Homo sapiens NECTIN4 Nectin-4

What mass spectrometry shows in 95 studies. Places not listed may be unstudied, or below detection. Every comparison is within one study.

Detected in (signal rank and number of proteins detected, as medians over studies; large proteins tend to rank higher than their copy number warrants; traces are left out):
• urine  #380 of 1000 (12 studies, middle half 210 to 410)
• placenta barrier model  #1300 of 7000 (1 study)
• amniotic fluid  #780 of 1700 (2 studies, 660 to 900)
• saliva  #600 of 900 (1 study)
• esophagus  #1100 of 2800 (6 studies, 930 to 2100)
• bronchoalveolar lavage fluid  #1000 of 2000 (1 study)
• BeWo b30 cells  #1500 of 4000 (1 study)
• stratum corneum  #1400 of 3500 (1 study)
• OE33 cells  #1800 of 5500 (1 study)
• bronchial epithelial cells (Homo sapiens with Severe acute respiratory syndrome-related coronavirus)  #1900 of 5400 (1 study)
• esophageal epithelium  #1300 of 2500 (1 study)
• bronchial epithelial cells (Homo sapiens with Severe acute respiratory syndrome coronavirus 2)  #2000 of 5400 (1 study)
• amnion  #1300 of 2100 (1 study)
• MDA-MB-468 cells  #2400 of 6700 (3 studies, 2100 to 3800)
• bronchial epithelial cells  #2200 of 5500 (1 study)
• mammary xenograft tumor (Homo sapiens with Mus musculus)  #2700 of 8100 (1 study)
• skin organoid epidermis  #2600 of 7100 (1 study)
• HaCaT cells  #2900 of 8400 (3 studies, 1700 to 3100)
• organotypic epidermis  #2700 of 6700 (1 study)
• trophoblast stem cells  #2200 of 4400 (1 study)
• H441 cells  #3000 of 7700 (2 studies, 2700 to 3300)
• jejunal enteroids  #3000 of 6700 (1 study)
• oral squamous cell carcinoma  #2500 of 4600 (1 study)
• skin  #2700 of 5200 (3 studies, 960 to 2800)
• N/TERT-1 keratinocytes  #3300 of 6900 (1 study)
• BT-474 cells  #3700 of 8000 (2 studies, 3100 to 4200)
• urothelial tumor cells  #2600 of 3700 (1 study)
• MCF-7 cells  #3700 of 7400 (9 studies, middle half 2800 to 4300)
• MCF10A cells  #3800 of 7800 (2 studies, 2300 to 5200)
• patient-derived tumoroids  #3500 of 6600 (1 study)
• LNCaP AI cells  #3600 of 6700 (1 study)
• craniopharyngioma  #3200 of 5300 (1 study)
• breast tumor  #3300 of 5800 (2 studies, 3000 to 3700)
• choroid plexus organoids  #3500 of 6300 (1 study)
• pancreatic stroma  #3300 of 5300 (1 study)
• head and neck squamous cell carcinoma tumor  #4400 of 9200 (1 study)
• BT-20 cells  #4100 of 8100 (1 study)
• NCI-H1568 cells  #4000 of 7200 (1 study)
• MFM223 and MDA-MB-231 cells  #4000 of 6900 (1 study)
• ovarian tumor  #3800 of 6400 (1 study)
• T47D cells  #3800 of 6400 (2 studies, 3600 to 4100)
• MCF7 and T47D cells  #4100 of 7400 (1 study)
• Capan-2 cells  #3400 of 4900 (1 study)
• exocrine pancreas parenchyma  #3900 of 5900 (1 study)
• breast  #4400 of 7300 (1 study)
• embryoid bodies  #5100 of 8900 (1 study)
• LS180 cells  #5800 of 11000 (1 study)
• lung  #5700 of 9800 (2 studies, 5700 to 5800)
• HCT116 cells  #6300 of 11000 (1 study)
• LNCaP cells  #6000 of 8800 (1 study)
• SK-MEL-28 cells  #7200 of 11000 (1 study)

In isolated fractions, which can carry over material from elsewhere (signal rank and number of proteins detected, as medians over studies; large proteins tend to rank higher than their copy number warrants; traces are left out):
• HaCaT cells, cell surface  #80 of 1100 (1 study)
• N/TERT keratinocytes, cell surface  #150 of 2800 (1 study)
• MDA-MB-468 cells, culture medium  #210 of 2400 (1 study)
• HaCaT cells, culture medium  #240 of 1100 (1 study)
• colorectal cancer organoids, culture medium  #450 of 3700 (1 study)
• breast cancer cell lines, culture medium  #430 of 1500 (1 study)
• LS1034 cells, culture medium  #1300 of 5700 (1 study)

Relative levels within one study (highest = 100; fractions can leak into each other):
• esophagus cancer cell lines 100, upper aerodigestive tract cancer cell lines 67, breast cancer cell lines 60, prostate cancer cell lines 30, down to pleura cancer cell lines 5
• HCC1187 cells 100, HCC70 cells 99, SK-BR-3 cells 64, LCC2 cells 62, down to BT-549 cells 39
• T47D cells 100, SUM149PT cells 61, HCC1143 cells 58, MCF7 cells 53, down to CAL-51 cells 36
• SUM185PE cells 100, HCC1599 cells 92, MDA-MB-468 cells 62, MDA-MB-453 cells 50, down to BT-549 cells 28
• NCI-H1437 cells culture medium 100, NCI-H1975 cells culture medium 37

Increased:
• term vs second trimester gestation [extracellular vesicles isolated from human amniotic fluid]: 2.7x (n=6)
• microsatellite stable colorectal cancer vs healthy colon [newly synthesized secreted proteins in culture medium of patient-derived colon organoids]: 5.7x (n=3)
• embryoid body differentiation vs undifferentiated stem cells [embryoid bodies differentiated from human HS980 embryonic stem cells vs human HS980 embryonic stem cells]: 3.3x (n=3)
• day 17 of differentiation vs day 0 [human induced pluripotent stem cells differentiated into keratinocytes in culture]: quantified only in Day 17 (n=5)
• STARD7 shRNA knockdown vs control shRNA [human MCF7 breast cancer cells]: 2.2x (n=3)
• 5 uM brequinar (7 days) vs DMSO [human PaTu-8902 pancreatic cancer cells]: 1.7x (n=3)
• hypoxia vs normoxia, both at pH 6.4 [human SW1222 colorectal cancer cells]: 4.6x (n=3)
• acidic pH 6.4 vs pH 7.4, both in hypoxia [human SW1222 colorectal cancer cells]: 2.9x (n=3)

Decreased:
• 22Rv1 prostate cancer cells vs benign RWPE-1 cells, both in MEM [human 22Rv1 prostate cancer cells vs human RWPE-1 benign prostate epithelial cells]: quantified only in RWPE-1 MEM (n=3)
• Barrett's esophagus vs normal esophagus [esophageal biopsies from humans]: 3.3x (n=5)
• gefitinib-resistant HCC827/GR vs parental HCC827 [human HCC827 lung adenocarcinoma cells]: quantified only in HCC827 parental (n=3)
• passage 0 vs day 17 of differentiation [human induced pluripotent stem cells differentiated into keratinocytes in culture]: 4.4x (n=5)
• apical-out suspension culture vs Matrigel culture, both in differentiation medium for 6 days [human jejunal enteroids derived from adult stem cells]: quantified only in Matrigel enteroids (n=4)
• LNCaP prostate cancer cells vs benign RWPE-1 cells, both in MEM [human LNCaP prostate cancer cells vs human RWPE-1 benign prostate epithelial cells]: 4x (n=3)
• 10 nM R1881 vs ethanol vehicle [human LNCaP cells grown in charcoal-stripped serum medium]: 1.9x (n=3)
• compound T (48 h) vs DMSO [human LNCaP cells]: 2.8x (n=3)
• large cell neuroendocrine carcinoma vs adenocarcinoma [early-stage non-small cell lung cancer tumours]: 1.8x (n=10)
• long-term estrogen-deprived (LTED) vs parental, both serum-starved and unstimulated [human MCF7 breast cancer cells]: 2.4x (n=3)
• tamoxifen-resistant (TAMR) vs parental, both serum-starved and unstimulated [human MCF7 breast cancer cells]: 4.7x (n=3)
• tamoxifen-resistant (TAMR) cells with 4-hydroxytamoxifen vs parental cells in normal medium [human MCF7 breast cancer cells]: 3.4x (n=3)
• long-term estrogen deprivation vs parental regular medium [human MCF7 breast cancer cells]: 1.5x (n=3)
• PC3 prostate cancer cells vs benign RWPE-1 cells, both in MEM [human PC3 prostate cancer cells vs human RWPE-1 benign prostate epithelial cells]: quantified only in RWPE-1 MEM (n=3)
• KSFM vs MEM culture medium in RWPE-1 cells [human RWPE-1 benign prostate epithelial cells]: 5.9x (n=3)
• CKD stage 5 vs healthy controls [urine of adult people]: 14x (n=6)
• CKD stage 5 vs CKD stage 1 [urine of adult people]: 11x (n=9)

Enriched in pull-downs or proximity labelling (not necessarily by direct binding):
• furan-biotin BF with NBS oxidation vs DMSO only [avidin pull-downs from cultured human epithelial cells surface-labelled on ice]: quantified only in BF + NBS (n=3)
• Ac4GalNAz-labelled pull-down vs vehicle (DMSO) pull-down [streptavidin pull-downs of newly synthesized extracellular matrix proteins from human NCI-H358 lung carcinoma cell tumoroids]: quantified only in tumoroid Ac4GalNAz (n=4)

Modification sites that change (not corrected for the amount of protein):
• S410 phosphorylation (Q96NY8): 10% serum (10 min) vs untreated [human HaCaT cells]: 16x higher (n=4)
• T447 phosphorylation (Q96NY8): 10% serum (10 min) vs untreated [human HaCaT cells]: 2.2x higher (n=4)
• T456 phosphorylation (Q96NY8): 10% serum (10 min) vs untreated [human HaCaT cells]: 44x lower (n=4)